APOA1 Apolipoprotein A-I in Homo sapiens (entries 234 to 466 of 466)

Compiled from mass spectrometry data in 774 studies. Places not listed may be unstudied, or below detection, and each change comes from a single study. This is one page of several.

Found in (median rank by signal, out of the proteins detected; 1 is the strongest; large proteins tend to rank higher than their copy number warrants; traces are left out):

- seminal plasma: #310 of 780 (1 study)
- chorionic villi: #380 of 1100 (2 studies, 280 to 480)
- honeycomb cyst airway: #680 of 3500 (1 study)
- upper respiratory tract swabs (Homo sapiens with Severe acute respiratory syndrome coronavirus 2): #400 of 1200 (1 study)
- primary hepatocytes: #830 of 4900 (3 studies, 570 to 1800)
- iris: #620 of 2800 (1 study)
- cerebral cortex: #820 of 4600 (6 studies, 290 to 1700)
- white blood cells: #570 of 2100 (2 studies, 200 to 930)
- CA1 region of hippocampus: #900 of 5300 (1 study)
- dental plaque (microbial community with Homo sapiens): #630 of 2500 (1 study)
- stool: #240 of 370 (1 study)
- gastric tumor tissue immune cells: #520 of 1600 (1 study)
- exocrine pancreas: #1100 of 6700 (1 study)
- olfactory bulb: #790 of 3000 (2 studies, 530 to 1100)
- white matter: #820 of 3100 (4 studies, 270 to 1000)
- ileal surface epithelium: #480 of 1100 (1 study)
- blood neutrophils: #890 of 3500 (10 studies, middle half 290 to 1100)
- neutrophils: #860 of 2900 (5 studies, 220 to 1600)
- prefrontal cortex: #650 of 1600 (3 studies, 450 to 1800)
- lateral ganglionic eminence: #460 of 770 (1 study)
- substantia nigra: #940 of 3200 (4 studies, 560 to 1600)
- medial ganglionic eminence: #460 of 760 (1 study)
- cerebellar white matter: #500 of 890 (1 study)
- temporal cortex: #1200 of 4800 (2 studies, 1100 to 1200)
- spinal cord: #490 of 820 (1 study)
- lens: #590 of 980 (1 study)
- sperm: #1200 of 4000 (3 studies, 340 to 1600)
- alveoli: #760 of 1400 (1 study)
- gastric tumor tissue: #790 of 1500 (1 study)
- epidermis: #1000 of 2300 (3 studies, 83 to 1100)
- dentate gyrus: #1600 of 4900 (1 study)
- amygdala: #990 of 1700 (1 study)
- mammary xenograft tumor (Homo sapiens with Mus musculus): #2200 of 8300 (1 study)
- CD34+ bone marrow cells: #1600 of 4100 (1 study)
- brainstem: #1600 of 4000 (1 study)
- bone marrow plasma cells: #1800 of 4900 (2 studies, 1600 to 2100)
- AML blasts: #1900 of 5000 (1 study)
- adipose tissue mast cells: #1500 of 3000 (1 study)
- HepaRG cells: #1200 of 2100 (2 studies, 1100 to 1300)
- bone marrow reticulocytes: #1200 of 1700 (1 study)
- leukemic stem/progenitor cells: #2600 of 7800 (1 study)
- T cells: #2200 of 5100 (1 study)
- CD4+CCR6+ T cells: #2400 of 5000 (1 study)
- Huh7 cells (Homo sapiens with Severe acute respiratory syndrome coronavirus 2): #2200 of 4200 (1 study)
- mesenchymal stem cells: #3000 of 7500 (1 study)
- small airway: #1800 of 2600 (1 study)
- testis: #2600 of 5700 (1 study)
- cardiac organoids: #2200 of 3900 (1 study)
- skin mast cells: #1900 of 2900 (1 study)
- Huh7 xenograft tumor (Homo sapiens with Mus musculus): #2300 of 4400 (1 study)
- Purkinje cells: #2200 of 3400 (1 study)
- motor cortex: #2100 of 3000 (1 study)
- skin tumor: #3100 of 6500 (1 study)

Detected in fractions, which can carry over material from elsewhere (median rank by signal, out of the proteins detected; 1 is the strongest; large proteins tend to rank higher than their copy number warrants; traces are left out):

- cerebrospinal fluid, bead-enriched fraction: #2 of 880 (1 study)
- blood plasma, HDL: #1 of 200 (1 study)
- cord blood plasma, depleted of abundant proteins: #1 of 140 (1 study)
- wound fluid, peptide fraction (<30 kDa filtrate): #3 of 840 (1 study)
- blood serum, depleted of abundant proteins: #3 of 410 (22 studies, middle half 2 to 10)
- blood plasma, depleted of abundant proteins: #4 of 460 (40 studies, middle half 2 to 12)
- blood plasma, bead-enriched proteins: #3 of 240 (1 study)
- blood plasma, extracellular vesicles (Homo sapiens with Leishmania infantum): #4 of 300 (1 study)
- blood serum, pH 7 aqueous phase fraction: #3 of 170 (1 study)
- blood plasma, extracellular vesicles (Homo sapiens with Mycobacterium tuberculosis): #3 of 140 (1 study)
- amniotic fluid, extracellular vesicles: #15 of 3400 (3 studies, 2 to 26)
- ascites, extracellular vesicles: #10 of 1600 (2 studies, 7 to 14)
- ascites, depleted of abundant proteins: #6 of 420 (1 study)
- salivary pellicle, 3-min pellicle: #6 of 350 (1 study)
- platelet-rich fibrin bioink secretome, secretome: #4 of 130 (1 study)
- blood serum, extracellular vesicles: #8 of 580 (2 studies, 3 to 14)
- blood serum, pH 3 aqueous phase fraction: #4 of 130 (1 study)
- blood serum, extracellular vesicles (Homo sapiens with Mycobacterium tuberculosis): #7 of 390 (1 study)
- kidney machine perfusate, depleted of abundant proteins: #9 of 600 (1 study)
- platelets, secretome: #16 of 1900 (1 study)
- cerebrospinal fluid, extracellular vesicles: #14 of 1300 (1 study)
- lung, soluble fraction: #24 of 2300 (1 study)
- blood plasma, perchloric acid-soluble fraction: #13 of 660 (1 study)
- carotid atherosclerotic plaque, extracellular vesicles: #16 of 980 (2 studies, 16 to 17)
- blood plasma, extracellular vesicles: #15 of 730 (17 studies, middle half 8 to 24)
- musculoskeletal amyloidoma, Congo red-positive regions: #9 of 260 (1 study)
- HepG2 cells, culture medium: #19 of 1100 (1 study)
- appendix, lysosome-enriched fraction: #27 of 2100 (1 study)
- primary hepatocytes, culture medium: #19 of 870 (1 study)
- atherosclerotic plaque, culture medium: #14 of 470 (1 study)
- ascites, soluble fraction: #13 of 380 (1 study)
- wound fluid, peptides below 30 kDa: #7 of 110 (1 study)
- aortic valve, extracellular vesicles: #21 of 900 (1 study)
- leukocyte- and platelet-rich fibrin, culture medium: #22 of 900 (1 study)
- hemodialysis filter membrane eluate, eluate: #26 of 1000 (1 study)
- pericardial fluid, depleted of abundant proteins: #17 of 380 (1 study)
- retina, RIPA buffer extract: #62 of 4600 (1 study)
- blood plasma, low molecular weight peptides: #5 of 26 (1 study)
- adipocytes, extracellular vesicles: #31 of 920 (1 study)
- blood serum, IgA1 immune complex fraction: #7 of 45 (1 study)
- blood serum, pH 11 aqueous phase fraction: #14 of 180 (1 study)
- cerebrospinal fluid, depleted of abundant proteins: #29 of 750 (3 studies, 4 to 560)
- skin, cellular extract: #43 of 1500 (1 study)
- breast adipose tissue, extracellular vesicles: #54 of 2300 (1 study)
- blood serum, monomeric IgA1 fraction: #7 of 33 (1 study)
- blood serum, polymeric IgA1 fraction: #8 of 36 (1 study)
- aortic valve, core matrisome extract: #37 of 740 (1 study)
- bone marrow, extracellular vesicles: #44 of 950 (1 study)
- blood plasma, extracellular vesicles (Mus musculus with Homo sapiens with Plasmodium vivax): #24 of 250 (1 study)
- liver, microsomes: #100 of 3800 (1 study)
- stromal vascular fraction, extracellular vesicles: #34 of 390 (1 study)
- platelet releasate, secreted proteins: #23 of 170 (1 study)
- blood serum, pH 7 detergent phase fraction: #25 of 170 (1 study)
- blood serum, pH 3 detergent phase fraction: #26 of 140 (1 study)
- dermis, salt-extractable matrix: #57 of 640 (1 study)
- kidney tubulointerstitium, extracellular matrix-enriched fraction: #89 of 1500 (1 study)
- breast milk, milk serum: #34 of 200 (1 study)
- urine, extracellular vesicles: #92 of 1100 (9 studies, middle half 33 to 200)
- aorta, whole extract: #110 of 1200 (1 study)
- placenta, culture medium: #63 of 360 (1 study)
- blood serum, peptide fraction: #39 of 140 (1 study)
- liver, S9 fraction: #97 of 850 (1 study)
- omentum, extracellular matrix: #91 of 730 (1 study)
- stomach, ultrafiltrate below 10 kDa: #140 of 1700 (1 study)
- aqueous humor, depleted of abundant proteins: #80 of 530 (1 study)
- bronchoalveolar lavage fluid, depleted of abundant proteins: #130 of 1200 (2 studies, 44 to 210)
- salivary pellicle, pellicle: #79 of 450 (1 study)
- spinal cord, synaptoneurosomes: #300 of 5500 (1 study)
- liver, RIPA-soluble fraction: #190 of 2200 (1 study)
- glomerulus, extracellular matrix-enriched fraction: #140 of 1100 (1 study)
- hippocampus, RIPA buffer extract: #280 of 4200 (1 study)
- liver, low-speed pellet: #270 of 3600 (1 study)
- saliva, extracellular vesicles: #140 of 900 (2 studies, 41 to 240)
- retina, lysis buffer extract: #310 of 4400 (1 study)
- glomerulus, cellular fraction: #270 of 2300 (1 study)
- aorta, anion exchange late peak: #210 of 1200 (1 study)
- cerebral cortex, microvessels: #480 of 6100 (1 study)
- gastric mucus, mucus: #200 of 970 (1 study)
- metastatic melanoma tissue, extracellular vesicles: #500 of 6000 (1 study)
- lung, insoluble fraction: #260 of 1400 (1 study)
- frontal cortex, aggregate-depleted supernatant: #270 of 1500 (1 study)
- kidney tubulointerstitium, cellular fraction: #330 of 2000 (1 study)
- aorta, anion exchange early peak: #260 of 1200 (1 study)
- white matter, extracellular vesicles: #440 of 3500 (1 study)
- skin, soluble ECM extract: #200 of 700 (1 study)
- lung, extracellular vesicles: #350 of 1800 (1 study)
- frontal cortex, high-speed pellet: #280 of 1100 (1 study)
- placenta, extracellular matrix: #280 of 1100 (1 study)
- angular gyrus, sarkosyl-insoluble fraction: #560 of 4000 (1 study)
- hippocampus, lysis buffer extract: #640 of 4300 (1 study)
- skin, amyloid fibril extract: #440 of 1900 (1 study)
- cerebral cortex, synaptoneurosomes: #760 of 5400 (1 study)
- aorta, heparin cation exchange peak: #540 of 1900 (1 study)

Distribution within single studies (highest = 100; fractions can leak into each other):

- hepatocytes 100, Kupffer cells 7
- subcutis 100, stratum corneum 63, dermis 45, epidermis 11
- skull 100, vertebra 28, pelvis 18
- white adipose tissue 100, adipocytes 29, stromal vascular fraction 13
- fractions of blood plasma: whole 100, extracellular vesicles 96, depleted of abundant proteins 31
- gastric tumor stroma 100, gastric tumor tissue immune cells 40, gastric tumor tissue 25
- blood plasma 100, dermal interstitial fluid 32, red blood cells 1
- fractions of aorta: whole extract 100, anion exchange late peak 20, anion exchange early peak 19
- fractions of aorta: whole extract 100, anion exchange late peak 16, heparin cation exchange peak 4

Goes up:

- extracellular vesicles isolated from human amniotic fluid; term vs second trimester gestation: 2.9x (n=6)
- ascending colon biopsies from pediatric patients; ulcerative colitis affected area vs control: 1.8x (n=30)
- blood plasma of children; MIS-C fully recovered vs MIS-C acute stage: 3.1x (n=8)
- extracellular vesicles isolated by size-exclusion chromatography from bronchoalveolar lavage fluid of adults; COPD patients vs healthy controls: 3.9x (n=11)
- cerebrospinal fluid from human donors; 0.1% blood spike-in vs no blood: 2.1x (n=4)
- cerebrospinal fluid from human donors; 1% blood spike-in vs no blood: 38x (n=4)
- esophageal epithelial biopsies from adults; eosinophilic esophagitis vs healthy control: 1.8x (n=10)
- left ventricular myocardium of adult women; non-peripartum cardiomyopathy vs healthy donors: 1.7x (n=4)
- 3D spheroids of primary human hepatocytes; two weeks vs one week in culture, untreated: 2.3x (n=3)
- infrarenal abdominal aorta tissue from human adults; aneurysm tissue without thrombus vs control aorta: 5x (n=5)
- human jejunal enteroids derived from adult stem cells; basal-out suspension culture vs Matrigel culture, both in differentiation medium for 6 days: 10x (n=4)
- human jejunal enteroids derived from adult stem cells; apical-out suspension culture vs Matrigel culture, both in differentiation medium for 6 days: 22x (n=4)
- formalin-fixed paraffin-embedded pancreas tissue from people; pancreatic ductal adenocarcinoma vs normal: 2.6x (n=9)
- laser-microdissected cells from formalin-fixed prostate tissue of a patient with signet ring cell carcinoma; signet ring carcinoma cells vs non-cancerous epithelial cells: 2x (n=3)
- hemoglobin-depleted erythrocyte ghosts from human donor blood; blood frozen at -80 °C for 21 days vs fresh, ghosts: 6.1x (n=3)
- full-thickness skin biopsies from leg wounds of healthy older adults; 2 days after wounding vs 1 day after wounding: 1.6x (n=14)
- full-thickness skin biopsies from leg wounds of healthy older adults; 7 days after wounding vs 1 day after wounding: 1.6x (n=14)
- formalin-fixed paraffin-embedded testis biopsies from men with azoospermia; hypospermatogenesis vs obstructive azoospermia with normal spermatogenesis: 2.4x (n=9)
- urine of adult people; CKD stage 3 vs healthy controls: 13x (n=6)
- urine of adult people; CKD stage 5 vs healthy controls: 40x (n=6)
- urine of adult people; CKD stage 5 vs CKD stage 1: 9.2x (n=9)
- urine of people in living kidney transplantation; recipients 4 weeks after transplantation vs donors before transplantation: 2.9x (n=23)
- tissue-engineered human veins; reconditioning with whole blood vs decellularized: 6.5x (n=15)

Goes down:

- adrenal gland tissue from children; adrenocortical tumour vs normal adrenal tissue: 2.4x (n=32)
- albumin-depleted amniotic fluid from pregnant women; about 31-33 weeks vs about 20 weeks of gestation: 1.8x (n=7)
- blood plasma of infants; biliary atresia vs healthy controls: 2.9x (n=9)
- Top14 abundant-protein-depleted blood plasma from adult humans; COVID-19 pneumonia vs healthy donors: 2.1x (n=10)
- blood plasma of children, depleted of 12 abundant proteins; bacterial infection vs viral infection: 1.5x (n=38)
- blood plasma of children; MIS-C acute stage vs febrile viral infection: 2.3x (n=16)
- large extracellular vesicles isolated from blood plasma of healthy adults; 7 days storage vs immediate processing, citrate tube: 2.7x (n=3)
- abundant-protein-depleted blood plasma from patients with acute decompensation of cirrhosis; 30-day non-survivors vs survivors, baseline plasma in acute decompensation of cirrhosis: 2.5x (n=50)
- serum from human adults; ARDS vs healthy controls: 2.3x (n=5)
- serum from human adults; ventilator-associated pneumonia vs healthy controls: 1.6x (n=4)
- surgically resected breast tissue from patients with triple-negative breast cancer; triple-negative breast tumor vs matched adjacent non-tumor tissue: 3.4x (n=9)
- extracellular vesicles isolated from the interstitium of human colon tissue; colon tumour vs non-tumour mucosa: 4.7x (n=10)
- formalin-fixed paraffin-embedded tissue from colorectal cancer patients; primary colorectal cancer tumour vs normal colon tissue: 1.8x (n=16)
- colon tissue from colorectal cancer patients; colorectal cancer tumor vs adjacent normal tissue: 1.8x (n=45)
- colorectal adenocarcinoma tissue of colorectal cancer patients vs colonic mucosa of colorectal cancer patients; colorectal adenocarcinoma vs matched benign colonic mucosa: 1.7x (n=15)
- differentiated human HepaRG hepatocyte-like cells; high-dose deoxynivalenol vs DMSO vehicle: quantified only in DMSO control (n=4)
- immune cell-depleted cell pellets (tumor, hepatocyte and stromal cells) from liver tissue of patients with hepatocellular carcinoma; hepatocellular carcinoma tumor vs adjacent non-tumorous liver: 2.1x (n=29)
- RIPA-soluble protein fraction of human liver tissue; severe alcohol-related hepatitis vs healthy liver: 17x (n=11)
- RIPA-soluble protein fraction of human liver tissue; alcohol-related cirrhosis vs healthy liver: 2.9x (n=11)
- RIPA-soluble protein fraction of human liver tissue; severe alcohol-related hepatitis vs alcohol-related cirrhosis: 6x (n=12)
- RIPA-insoluble protein fraction of human liver tissue; severe alcohol-related hepatitis vs healthy liver: 2.5x (n=11)
- surgically resected lung tissue from lung adenocarcinoma patients; lung adenocarcinoma vs matched adjacent normal lung: 2.1x (n=22)
- lung tissue of non-small cell lung cancer patients; lung tumor vs normal tumor-adjacent tissue: 1.5x (n=25)
- WHO grade I meningioma tumour tissue from patients; formalin-fixed paraffin-embedded vs fresh frozen preservation: 2.1x (n=8)
- whole saliva of adults aged 55-64 years; periodontitis vs periodontally healthy: 2x (n=15)
- skin biopsies of human volunteers and psoriasis patients; psoriatic lesional skin vs healthy skin: 3.1x (n=5)
- skin biopsies of human volunteers and psoriasis patients; lesional vs normally looking skin of psoriasis patients: 1.9x (n=5)
- skin tape strips from adults with moderate-to-severe atopic dermatitis, abrocitinib arm; abrocitinib 4 weeks vs before treatment, lesional skin: 4.2x (n=11)

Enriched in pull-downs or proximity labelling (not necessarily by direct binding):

- streptavidin-bead pull-downs from pooled human blood plasma; OxPAPC liposome pull-down vs PAPC liposome pull-down, SDS eluate: 4.6x (n=3)
- human serum proteins bound to AmBisome liposomes; UV photo-crosslinked vs non-crosslinked: 4x (n=6, technical repeats)
- human serum proteins bound to EndoTAG-1 liposomes; UV photo-crosslinked vs non-crosslinked: 2.8x (n=6, technical repeats)
- normal tumor-adjacent lung tissue of non-small cell lung cancer patients; probe-labelled vs no-probe control, in normal tumor-adjacent tissue: 14x (n=10)
- lung tumor tissue of non-small cell lung cancer patients; probe-labelled vs no-probe control, in tumor tissue: 9x (n=10)

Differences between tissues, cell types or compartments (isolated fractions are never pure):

- Homo sapiens extracellular vesicles; adipocyte-fraction EVs vs stromal vascular fraction EVs: 1.7x higher (n=11)
- Homo sapiens; primary adipocytes vs stromal vascular fraction: 2x higher (n=7)
- guanidine-HCl extracts of thoracic aortic aneurysm tissue from patients; anion exchange late peak vs protein extract: 4x lower (n=3)
- guanidine-HCl extracts of thoracic aortic aneurysm tissue from patients; anion exchange early peak vs protein extract: 4x lower (n=3)
- guanidine-HCl extracts of thoracic aortic aneurysm tissue from patients; heparin cation exchange peak vs protein extract: 27x lower (n=4)
- Homo sapiens ascites; EV-rich SEC fraction vs bulk protein SEC fraction: 3.7x lower (n=12)
- Homo sapiens blood plasma; extracellular vesicles vs neat plasma: 3x lower (n=2, technical repeats)
- extracellular vesicles isolated by density gradient from postmortem brain tissue of individuals with Alzheimer's disease; density fraction 4 (endo-lysosomal-enriched EVs) vs fraction 1 (plasma membrane-enriched EVs): 1.9x lower (n=8)
- extracellular vesicles isolated by density gradient from postmortem brain tissue of individuals with Alzheimer's disease; density fraction 8 vs fraction 1: 2.2x lower (n=5)
- archival FFPE triple-negative breast cancer tissue, laser-microdissected cellular neighborhoods; immune-enriched vs tumor-enriched cellular neighborhood: 4.9x higher (n=4)
- cortical brain tissue of healthy adult humans; isolated cerebral vessels vs bulk cortical tissue: 5.4x higher (n=4)
- Homo sapiens; dermal interstitial fluid vs blood plasma: 2.1x lower (n=5)
- Homo sapiens; tumor cell regions vs cancer-associated fibroblast regions: 4.1x lower (n=3)
- FFPE IDH-wild-type glioblastoma tissue sections; yellow vs red HAVOC partition: 2.1x higher (n=3)
- Homo sapiens; liver sinusoidal endothelial cells vs hepatocytes: quantified only in Hepatocytes (n=3)
- Homo sapiens; stroma vs tumor epithelium: 5.5x higher (n=15)
- Homo sapiens prefrontal cortex; large EVs vs small EVs, both from non-demented controls: 2.2x lower (n=3, technical repeats)
- Homo sapiens; red blood cells vs dermal interstitial fluid: 36x lower (n=5)
- Homo sapiens; skull vs pelvis: 3.8x higher (n=15)
- Homo sapiens; skull vs vertebra: 2.9x higher (n=15)
- Homo sapiens; tumor cell compartment vs stroma compartment, primary tumor: 2.4x lower (n=12)
- Homo sapiens; whole adipose tissue vs stromal vascular fraction: 7.8x higher (n=7)